Lipids of cardiac mitochondria from control-injected aMHC-Cas9 mice (positive-ion lipidomics) (1 to 139 of 279)

Mitochondria were isolated from the hearts of young adult male mice that carry a Cas9 transgene driven by the cardiomyocyte-specific alpha-myosin heavy chain promoter. These animals received a control AAV9 vector expressing GFP and serve as the baseline for a study of mitoregulin, a small inner-membrane protein that binds cardiolipin. Lipids were extracted and measured by reversed-phase liquid chromatography with positive-ion mass spectrometry.

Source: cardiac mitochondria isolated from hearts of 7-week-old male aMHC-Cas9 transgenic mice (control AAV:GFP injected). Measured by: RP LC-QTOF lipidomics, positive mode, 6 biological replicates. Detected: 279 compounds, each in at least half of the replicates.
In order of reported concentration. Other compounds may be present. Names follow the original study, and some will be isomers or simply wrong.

Rank,Metabolite
1,CL 18:2_18:2_18:2_18:2
2,CoQ9
3,PC P-16:0_22:6
4,TG 18:1_18:2_18:2
5,CL 18:1_18:2_18:2_18:2
6,TG 18:1_18:1_18:2
7,TG 16:0_18:1_18:2
8,TG 18:2_18:2_18:2
9,CL 18:2_18:2_18:2_22:6
10,TG 16:0_18:2_18:2
11,DG 18:2_18:2
12,TG 18:2_18:2_22:6
13,TG 18:0_18:1_18:2
14,TG 16:0_18:1_18:1
15,DG 18:1_18:2
16,CL 18:2_18:2_18:2_20:2
17,TG 18:1_18:2_22:6
18,TG 16:0_18:2_22:6
19,DG 16:0_22:6
20,CL 36:3_36:3
21,TG 16:0_16:0_18:2
22,CL 18:1_18:2_18:2_22:6
23,DG 18:1_22:6
24,PC O-16:0_20:5
25,TG 18:2_18:2_22:5
26,SM 18:1;O2/20:0
27,TG 16:0_18:1_22:6
28,TG 18:1_18:2_22:5
29,Coenzyme Q10
30,TG 16:0_18:2_22:5
31,TG 18:1_18:2_20:1
32,DG 18:2_22:5
33,DG 18:2_22:6
34,SM 18:1;O2/22:0
35,TG 16:0_18:1_22:5
36,TG 16:0_16:0_18:1
37,SM 18:1;O2/16:0
38,TG 16:1_18:2_18:2
39,DG 18:0_20:4
40,PC P-16:0_18:2
41,TG 18:1_18:1_22:5
42,DG 18:1_22:5
43,DG 18:1_18:1
44,CL 36:3_38:4
45,DG 18:0_22:6
46,TG 16:0_16:1_18:2
47,TG 18:2_22:6_22:6
48,TG 18:1_18:1_20:1
49,TG 18:0_18:1_18:1
50,TG 18:2_22:5_22:6
51,TG 16:0_16:0_22:6
52,DG 16:0_22:5
53,PC P-18:0_22:6
54,SM 18:1;O2/24:1
55,DG 22:4_22:6
56,TG 18:1_22:5_22:6
57,DG 22:6_22:6
58,LPC 16:0
59,TG 14:0_18:2_18:2
60,CL 38:4_40:8
61,CL 16:1_18:2_18:2_18:2
62,DG 18:2_20:2
63,TG 18:1_18:2_22:1
64,CL 38:5_40:8
65,TG 18:0_18:1_22:6
66,CL 40:8_40:8
67,TG 16:0_22:6_22:6
68,LPC 18:0
69,DG 18:0_22:5
70,TG 18:2_20:4_22:6
71,TG 18:2_18:2_20:5
72,PE P-18:0_20:4
73,TG 18:2_20:1_20:2
74,TG 16:0_18:0_18:1
75,CL 34:2_36:4
76,SM 18:1;O2/18:0
77,TG 14:0_16:0_18:2
78,TG 18:2_20:1_22:6
79,TG 18:1_20:3_22:6
80,TG 18:0_18:1_22:5
81,CL 16:0_18:2_18:1_18:2
82,TG 16:0_16:1_22:6
83,TG 18:1_20:1_20:1
84,TG 18:2_20:1_22:5
85,HBMP 16:0_18:2_18:1
86,SM 37:1;O2
87,TG 14:0_16:0_18:1
88,SM 18:1;O2/23:0
89,DG 20:3_22:6
90,TG 18:0_18:1_20:1
91,LPC 22:6
92,SM 42:3;O2
93,SM 39:1;O2
94,SM 18:1;O2/21:0
95,SM 18:1;O2/24:0
96,PE P-18:1_18:2
97,TG 16:0_18:0_22:6
98,CL 36:3_40:7
99,Cer 18:1;O2/20:0
100,TG 16:0_16:0_16:0
101,TG 18:1_20:1_22:6
102,PC O-16:0_16:1
103,TG 18:1_20:1_22:5
104,TG 18:2_18:2_24:1
105,TG 18:1_22:4_22:6
106,TG 18:2_20:1_22:1
107,TG 14:0_18:2_22:6
108,PC O-18:1_20:4
109,TG 18:0_18:0_18:1
110,CL 34:1_36:3
111,TG 18:0_20:1_22:5
112,SM 36:2;O2
113,CL 34:3_40:8
114,TG 14:0_16:1_18:2
115,CL 36:2_36:3
116,SM 40:2;O2
117,TG 17:1_18:1_18:2
118,CL 40:7_40:8
119,LPC 18:1
120,CL 14:0_18:2_18:2_18:2
121,TG 18:1_18:2_19:1
122,TG 17:0_18:1_18:2
123,TG 14:0_18:2_18:3
124,TG 16:1_18:1_24:0
125,TG 18:1_18:2_19:0
126,CL 38:4_38:4
127,LPC 18:2
128,Cer 18:1;O2/22:0
129,TG 18:1_18:2_21:0
130,PE P-20:1_18:2
131,CL 38:3_40:8
132,TG 18:2_20:5_22:6
133,TG 14:0_16:0_22:6
134,TG 18:0_20:4_22:6
135,CL 36:3_38:3
136,TG 16:0_20:5_22:6
137,TG 20:3_22:5_22:6
138,TG 17:0_18:1_18:1
139,TG 18:1_18:1_19:0

Tetralinoleoyl cardiolipin (CL 18:2_18:2_18:2_18:2) leads the list, the signature cardiolipin species of heart mitochondria. CoQ9, the main ubiquinone of mice, ranks well above CoQ10. Many triglycerides and diglycerides rank high, which probably reflects lipid droplets co-sedimenting with a crude mitochondrial pellet rather than membrane lipids.